Chemicals on a concrete laboratory floor in a research building

A cotton swab was wiped over a concrete floor in a laboratory of a research building, and the material it collected was extracted with aqueous ethanol and analyzed by reversed-phase LC-MS/MS in positive mode. Floor residues can come from foot traffic, floor coatings, cleaning products and laboratory work.

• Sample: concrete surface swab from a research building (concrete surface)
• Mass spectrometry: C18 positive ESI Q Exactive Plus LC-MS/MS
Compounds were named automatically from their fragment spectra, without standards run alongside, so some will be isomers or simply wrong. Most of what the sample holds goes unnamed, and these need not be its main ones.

• 1,4a-Dimethyl-9-oxo-7-propan-2-yl-3,4,10,10a-tetrahydro-2H-phenanthrene-1-carboxylic acid
• Adenosine
• Tributyl citrate

The oxidized abietane acid is a derivative of pine resin acids used in rosin-based products, and tributyl citrate is a common plasticizer. This is a single swab from one floor, so it cannot show what is typical of concrete.